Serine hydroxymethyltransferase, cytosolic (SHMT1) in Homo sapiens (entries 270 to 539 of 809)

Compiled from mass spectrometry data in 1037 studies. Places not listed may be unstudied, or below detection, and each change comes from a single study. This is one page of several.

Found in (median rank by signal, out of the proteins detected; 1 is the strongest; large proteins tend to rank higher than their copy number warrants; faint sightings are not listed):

- pancreatic β-like cell spheroids — #1300 of 2400 (1 study)
- breast tumor — #1800 of 4600 (5 studies, 1300 to 2800)
- iPSC-derived microglia — #2200 of 6700 (2 studies)
- colorectal cancer organoids — #2100 of 6200 (3 studies, 1400 to 2400)
- NIH:OVCAR-3 cells — #1900 of 4900 (1 study)
- MOLT-4 cells — #2000 of 5600 (2 studies, 1700 to 2300)
- cancer cell lines — #2200 of 6900 (2 studies, 2100 to 2400)
- MelJuSo cells — #1900 of 5000 (2 studies, 1800 to 2000)
- HGEK-16 gingival keratinocytes (Homo sapiens with Aggregatibacter actinomycetemcomitans) — #1600 of 3300 (1 study)
- SW1990 cells — #2300 of 7000 (1 study)
- colon mucosa — #1800 of 4200 (3 studies, 1300 to 1800)
- blood platelets — #1400 of 2600 (2 studies, 720 to 2000)
- B cells — #1900 of 4900 (2 studies, 1200 to 2600)
- lung — #2100 of 5800 (5 studies, 1200 to 3200)
- 293T cells — #2000 of 5400 (2 studies)
- HGEK-16 gingival keratinocytes (Homo sapiens with Aggregatibacter aphrophilus) — #1600 of 3300 (1 study)
- SNU-C5 cells — #2400 of 8000 (1 study)
- Calu-3 cells (Homo sapiens with Severe acute respiratory syndrome coronavirus 2) — #2300 of 7400 (4 studies, 1300 to 2900)
- fibroblasts (Homo sapiens with human cytomegalovirus) — #2200 of 6600 (1 study)
- H292 cells — #1100 of 1700 (1 study)
- skeletal muscle fibers — #1500 of 2800 (2 studies, 1200 to 1700)
- HMEC-1 cells — #1600 of 3300 (1 study)
- A2780 cells — #2100 of 6100 (4 studies, 1000 to 2700)
- blood neutrophils — #1700 of 4000 (6 studies, 1100 to 2600)
- adrenal gland — #2300 of 6900 (2 studies, 1600 to 2900)
- HGEK-16 gingival keratinocytes (Homo sapiens with Aggregatibacter aphrophilus with Aggregatibacter actinomycetemcomitans) — #1600 of 3300 (1 study)
- SK-HEP-1 cells — #1700 of 3600 (1 study)
- AsPC-1 cells — #2000 of 5300 (2 studies, 1700 to 2300)
- vertebra — #2100 of 5700 (1 study)
- brain organoids (Homo sapiens with Oropouche virus) — #2000 of 5200 (1 study)
- osteoblasts — #2300 of 7100 (1 study)
- bone marrow plasma cells — #2200 of 5900 (1 study)
- ovarian carcinoma — #1900 of 4400 (1 study)
- NCI-H1568 cells — #2400 of 7200 (1 study)
- UPMD2 cells — #1600 of 3200 (1 study)
- A1847 cells — #1900 of 4400 (1 study)
- soleus muscle — #1900 of 4700 (2 studies, 1400 to 2400)
- OCI-Ly1 cells — #2500 of 7900 (1 study)
- MCF10A cells — #2400 of 7200 (5 studies, 1500 to 2800)
- A549-ACE2 cells — #2100 of 5700 (3 studies, 1600 to 3100)
- HK-2 cells — #1900 of 4600 (2 studies, 800 to 3100)
- Huh7 cells (Homo sapiens with Severe acute respiratory syndrome coronavirus 2) — #2200 of 5900 (2 studies, 1900 to 2500)
- NB4 cells — #2000 of 4900 (2 studies, 1500 to 2500)
- GSC456 glioblastoma stem cells — #2400 of 7000 (1 study)
- T-ALL cells — #2500 of 7500 (1 study)
- coronary artery endothelial cells — #1800 of 3900 (2 studies, 1300 to 2300)
- BT-474 cells — #2200 of 5800 (4 studies, 1800 to 3000)
- monocyte-derived macrophages — #2200 of 5700 (6 studies, 1100 to 3500)
- OVCAR-8 cells — #2200 of 6000 (3 studies, 1100 to 2300)
- Capan-2 cells — #1700 of 3700 (2 studies, 1500 to 2000)
- U2OS cells — #2400 of 6600 (13 studies, middle half 1900 to 2600)
- IMR-90 cells — #2500 of 7500 (1 study)
- neural stem cells — #2600 of 8400 (2 studies, 2000 to 3300)
- synovial membrane — #2400 of 7000 (1 study)
- pancreatic cancer cell lines — #1700 of 3500 (1 study)
- HPDE cells — #1500 of 2500 (1 study)
- medulloblastoma tumor — #2700 of 8300 (1 study)
- Huh7 cells — #2500 of 7500 (8 studies, middle half 2300 to 2800)
- MNT-1 cells — #2200 of 5800 (2 studies, 1800 to 2700)
- MV4-11 cells — #2400 of 6300 (6 studies, 2100 to 3300)
- activated CD4+ T cells — #1700 of 3400 (1 study)
- SUM159PT cells — #2300 of 6000 (4 studies, 2000 to 3600)
- cultured cancer cells — #2700 of 8300 (1 study)
- SK-MEL-239 cells — #2000 of 4700 (1 study)
- small airway — #1500 of 2600 (1 study)
- iPSC-derived cardiomyocytes — #2800 of 8600 (2 studies, 2000 to 3500)
- AC16 cells (Homo sapiens with Severe acute respiratory syndrome coronavirus 2) — #2000 of 4400 (1 study)
- gingival crevicular fluid (Homo sapiens with microbial community) — #1500 of 2500 (1 study)
- skeletal muscle — #1700 of 3200 (7 studies, 840 to 2000)
- HAP1 cells — #2500 of 7100 (11 studies, middle half 2000 to 2800)
- skin tumor — #2400 of 6500 (1 study)
- A549-ACE2 cells (Homo sapiens with Severe acute respiratory syndrome coronavirus 2) — #2300 of 5700 (3 studies, 1600 to 3200)
- HGEK-16 gingival keratinocytes — #1700 of 3100 (1 study)
- TEX cells — #2500 of 6800 (1 study)
- EA.hy926 cells — #2700 of 7900 (2 studies, 2200 to 3100)
- HEK293 cells — #2300 of 6000 (41 studies, middle half 1600 to 2800)
- THP-1 cells (Homo sapiens with Semliki Forest virus) — #2100 of 4900 (1 study)
- CD8+ CAR-T cells — #2400 of 6400 (1 study)
- D283 Med cells — #3000 of 9600 (1 study)
- NCH82 cells — #1500 of 2600 (1 study)
- breast cell lines — #1500 of 2300 (1 study)
- VL-17A cells — #2400 of 6100 (1 study)
- HPAF-II cells — #1900 of 3800 (2 studies, 1800 to 1900)
- Calu-3 cells — #2600 of 7400 (2 studies, 2500 to 2800)
- substantia nigra — #2200 of 5200 (1 study)
- KYSE-270 cells — #2800 of 8300 (1 study)
- NUGC cells — #1400 of 2200 (1 study)
- limbal epithelial stem cells — #2000 of 4100 (1 study)
- N/TERT keratinocytes — #2100 of 4700 (1 study)
- A549-ACE2 cells (Homo sapiens with Severe acute respiratory syndrome-related coronavirus) — #2300 of 5700 (1 study)
- high-grade glioma — #2100 of 4600 (1 study)
- SK-MEL-2 cells — #2500 of 6600 (1 study)
- 1321N1 cells — #3200 of 11000 (1 study)
- thymus — #1700 of 3100 (1 study)
- Panc-1 cells — #2500 of 6600 (5 studies, 2400 to 3900)
- cerebral organoids — #2600 of 6800 (5 studies, 1100 to 3400)
- RKO cells — #2400 of 5900 (7 studies, 1600 to 2900)
- JHOC-5 cells — #2600 of 6900 (2 studies)
- colorectal adenoma — #2300 of 5200 (2 studies, 1800 to 2700)
- RS4;11 cells — #2400 of 5800 (1 study)
- MKN cells — #1500 of 2200 (1 study)
- luminal progenitor cells — #2400 of 5800 (1 study)
- ECRF24 cells — #1800 of 3300 (1 study)
- pancreatic stroma — #2300 of 5300 (1 study)
- embryoid bodies — #2700 of 7200 (1 study)
- Hs 578T cells — #2300 of 5500 (1 study)
- EBC-1 cells — #2700 of 7100 (1 study)
- skin — #1900 of 3600 (8 studies, middle half 1400 to 2000)
- BT-549 cells — #2700 of 7000 (3 studies, 1700 to 2700)
- induced pluripotent stem cells — #2800 of 7800 (13 studies, middle half 2500 to 3200)
- MFM223 and MDA-MB-231 cells — #2700 of 6900 (1 study)
- glioblastoma cells — #2300 of 5000 (6 studies, 1500 to 4400)
- OCI-AML3 cells — #2100 of 4300 (3 studies, 1300 to 2400)
- SW620 cells — #2600 of 6700 (4 studies, 1400 to 3600)
- C1R cells — #1500 of 2200 (1 study)
- medulloblastoma — #2800 of 7700 (2 studies, 2600 to 3100)
- low-density neutrophils — #1800 of 3200 (1 study)
- colorectal tumor — #2500 of 6100 (3 studies, 2400 to 3200)
- OCI-AML2 cells — #2400 of 5200 (2 studies, 1700 to 3100)
- cholangiocytes — #2800 of 7500 (1 study)
- SKM-1 cells — #2500 of 6000 (1 study)
- A375R cells — #2500 of 5600 (1 study)
- NCI-H838 cells — #1800 of 3100 (1 study)
- A431 cells — #2900 of 8000 (2 studies, 2500 to 3300)
- H1975 cells — #1800 of 3000 (1 study)
- KM12 cells — #2400 of 5500 (2 studies, 1800 to 3100)
- OVSAHO cells — #2300 of 5000 (1 study)
- gastric cancer cell lines — #2900 of 7500 (1 study)
- T-REx-293 cells — #2800 of 7100 (2 studies, 2600 to 3000)
- EGI-1 cells — #2500 of 5800 (1 study)
- lentoid bodies — #3100 of 8700 (1 study)
- CHLA-266 cells — #1700 of 2700 (1 study)
- lung tumor — #2300 of 4700 (5 studies, 1500 to 3700)
- iPSC-derived podocytes — #1900 of 3400 (1 study)
- placenta barrier model — #2800 of 7000 (1 study)
- iPSC-derived macrophages — #2900 of 7200 (2 studies, 1900 to 3900)
- LM3 cells — #2400 of 5300 (1 study)
- HCT-15 cells — #2600 of 5900 (2 studies, 1800 to 3400)
- intrahepatic cholangiocarcinoma cell lines — #1700 of 2700 (1 study)
- HPAC cells — #2700 of 6100 (1 study)
- pancreatic cancer cells — #2700 of 6300 (3 studies, 1800 to 4300)
- head and neck squamous cell carcinoma tumor — #3300 of 9200 (1 study)
- SQ20B cells — #1900 of 3200 (1 study)
- skull — #2400 of 5100 (1 study)
- NB1 cells — #3100 of 8300 (2 studies, 3100 to 3200)
- iPS cells — #2100 of 3800 (4 studies, 1800 to 3000)
- white matter — #2800 of 6900 (1 study)
- kidney organoids — #2100 of 3800 (2 studies, 2100 to 2200)
- skull bone marrow — #2300 of 4300 (1 study)
- mesangial cells — #2900 of 6800 (1 study)
- SCC61 cells — #2000 of 3300 (1 study)
- THP-1 cells — #2700 of 6100 (10 studies, middle half 2500 to 3200)
- SU.86.86 cells — #3100 of 7900 (1 study)
- neural stem cell spheroids — #1800 of 2600 (1 study)
- SeAx cells — #2100 of 3500 (1 study)
- pluripotent stem cells — #2600 of 5600 (1 study)
- SUIT-2 cells — #1700 of 2500 (1 study)
- UPMM2 cells — #1900 of 3000 (1 study)
- 2102Ep cells — #2000 of 3200 (1 study)
- MEL202 R625G-DEG cells — #3100 of 7900 (1 study)
- iPSC-derived dopaminergic neurons — #3300 of 8800 (1 study)
- SiHa cells (Homo sapiens with Human papillomavirus type 16) — #2200 of 3900 (1 study)
- MDA-MB-231 cells — #2500 of 5100 (27 studies, middle half 1900 to 2900)
- cerebellum — #2200 of 3700 (1 study)
- CD8+ T cell clones — #1900 of 2800 (1 study)
- PSN1 cells — #3300 of 8900 (1 study)
- Huh7 cells (Homo sapiens with SARS coronavirus) — #2900 of 6500 (1 study)
- memory T cells — #2600 of 5500 (1 study)
- pericytes (Homo sapiens with Severe acute respiratory syndrome coronavirus 2) — #2900 of 6500 (1 study)
- blastocyst — #2700 of 5800 (1 study)
- peripheral blood mononuclear cells — #2800 of 6100 (4 studies, 2000 to 3400)
- pericytes (Homo sapiens with Human immunodeficiency virus 1 with Severe acute respiratory syndrome coronavirus 2) — #2900 of 6500 (1 study)
- HEK293T cells (Homo sapiens with Severe acute respiratory syndrome coronavirus 2) — #2600 of 5200 (1 study)
- CD4+ CAR-T cells — #2600 of 5100 (1 study)
- PEO1 cells — #2900 of 6300 (1 study)
- SH-SY5Y cells — #3200 of 7500 (11 studies, middle half 3000 to 4200)
- pelvis bone marrow — #2700 of 5500 (1 study)
- skin organoid epidermis — #3100 of 7100 (1 study)
- HMy2.C1R cells — #3200 of 7700 (1 study)
- H1792 cells — #2000 of 2900 (1 study)
- P12-ICHIKAWA cells — #2100 of 3300 (1 study)
- HFFF-TERT fibroblasts — #3000 of 6900 (2 studies, 2400 to 3700)
- JSQ-3 cells — #2100 of 3300 (1 study)
- PC-3 cells — #3000 of 6600 (8 studies, middle half 2400 to 3300)
- epidermis of skin equivalent — #2200 of 3700 (1 study)
- microglia — #3100 of 7200 (1 study)
- C3A cells — #2200 of 3400 (1 study)
- K562 cells — #3000 of 6500 (18 studies, middle half 2200 to 3300)
- vertebra bone marrow — #2700 of 5400 (1 study)
- pericytes — #3000 of 6500 (1 study)
- NCI-H2030 cells — #2800 of 5600 (2 studies)
- HFFF-TERT fibroblasts (Homo sapiens with Vaccinia virus) — #3100 of 6900 (2 studies, 2500 to 3700)
- iPSC-derived cardiomyocyte differentiation culture — #2500 of 4400 (1 study)
- MOLM-13 cells — #2900 of 5800 (3 studies, 2000 to 3500)
- Expi293F cells — #2200 of 3400 (1 study)
- CD8+ T cells — #2000 of 2900 (1 study)
- aortic valve — #2300 of 3800 (1 study)
- teratoma — #2200 of 3400 (1 study)
- exocrine pancreas — #2900 of 5800 (2 studies, 2500 to 3300)
- LNCaP AI cells — #3100 of 6700 (1 study)
- naive T cells — #2800 of 5400 (1 study)
- colon submucosa/wall — #2100 of 3000 (1 study)
- hTERT RPE-1 cells — #3400 of 7800 (2 studies, 3300 to 3400)
- tumor — #3000 of 6200 (1 study)
- ovarian clear cell carcinoma cells — #3000 of 6100 (1 study)
- glioblastoma stem cells — #2200 of 3400 (1 study)
- DKFZ-BT66 cells — #2900 of 5700 (1 study)
- HUVEC — #3500 of 8500 (3 studies, 3300 to 4200)
- left atrium — #2800 of 5300 (1 study)
- MM6 cells — #3000 of 5900 (1 study)
- skin-derived mast cells — #2500 of 4100 (1 study)
- testis — #2900 of 5700 (1 study)
- differentiated neurons — #2200 of 3200 (1 study)
- HPNE cells — #2700 of 4900 (1 study)
- bile duct — #2700 of 4600 (1 study)
- CD4+CCR6+ T cells — #2800 of 5000 (1 study)
- U-87 MG cells — #3400 of 7400 (3 studies, 380 to 4700)
- Mono-Mac-6 cells — #3000 of 6000 (1 study)
- EOL-1 cells — #3000 of 5900 (1 study)
- iPSC-derived neurons — #3100 of 6300 (2 studies, 2500 to 3800)
- Kasumi-1 cells — #2600 of 4500 (3 studies, 1800 to 3800)
- foreskin fibroblasts — #3400 of 7200 (1 study)
- brain microvascular endothelial cells — #2800 of 4900 (5 studies, 2400 to 3800)
- AGS cells — #3200 of 6400 (2 studies, 2900 to 3400)
- BeWo b30 cells — #2500 of 4000 (1 study)
- neural progenitor cells — #3400 of 7300 (3 studies, 2800 to 3800)
- OCI-AML5 cells — #3100 of 5900 (1 study)
- telencephalic organoids — #3100 of 5900 (1 study)
- HL-60 cells — #2800 of 4800 (2 studies, 1600 to 4000)
- stem cell-derived cerebral organoids — #3000 of 5600 (1 study)
- myocardium — #3100 of 6000 (1 study)
- QH cells — #2400 of 3500 (1 study)
- OMM2.5 cells — #2300 of 3400 (1 study)
- CD34+ bone marrow cells — #2600 of 4100 (1 study)
- brain endothelial cells — #3700 of 8500 (1 study)
- ES-2 cells — #2800 of 4800 (1 study)
- rectal cancer — #2600 of 4000 (1 study)
- 143B cells — #2700 of 4500 (1 study)
- urothelial cells (Homo sapiens with BK polyomavirus) — #3500 of 7500 (1 study)
- SIG-M5 cells — #3100 of 5800 (1 study)
- urothelial tumor cells — #2500 of 3700 (1 study)
- A431/CCKBR cells — #2400 of 3500 (1 study)
- bronchial epithelial cells — #2800 of 4600 (2 studies, 2300 to 3300)
- tumor pericytes — #3100 of 5600 (1 study)
- SK-OV-3 cells — #2900 of 4900 (2 studies, 2400 to 3400)
- pancreatic tumor — #3800 of 8200 (2 studies, 2900 to 4700)
- intermediate monocytes — #2700 of 4100 (1 study)
- PLB-985 cells — #3200 of 5900 (1 study)
- HFFF-TERT fibroblasts (Homo sapiens with Human betaherpesvirus 5) — #3500 of 7000 (2 studies, 3100 to 3900)
- urothelial cells — #3700 of 7500 (1 study)
- SK-N-BE(2) cells — #3400 of 6600 (2 studies, 3300 to 3500)
- SNU-423 cells — #3400 of 6600 (1 study)
- induced neurons — #3800 of 8100 (2 studies, 2900 to 4800)
- differentiated neural progenitor cells — #3300 of 5900 (1 study)
- UM-UC-3 cells — #3100 of 5200 (1 study)
- Huh7 cells (Homo sapiens with MERS coronavirus) — #3600 of 6900 (1 study)
- skin fibroblasts — #3500 of 6500 (2 studies, 1900 to 5100)
- hippocampus — #3000 of 4700 (2 studies, 2400 to 3500)
- craniopharyngioma — #3100 of 5300 (1 study)
- SD-1 cells — #3300 of 5700 (1 study)
- KBM-7 cells — #3800 of 7500 (1 study)
- urinary bladder — #2900 of 4600 (1 study)
- MUTZ-3 cells — #2800 of 4200 (1 study)
- kidney endothelial cells — #4000 of 8500 (1 study)
- HEL92.1.7 cells — #3300 of 5800 (1 study)
- K029A cells — #3600 of 6600 (1 study)
- PL-21 cells — #3300 of 5700 (1 study)
- mammary xenograft tumor (Homo sapiens with Mus musculus) — #4000 of 8100 (1 study)
- HFFF2 cells (Homo sapiens with Human betaherpesvirus 5) — #3600 of 6800 (1 study)
- OV231 cells — #3700 of 7200 (1 study)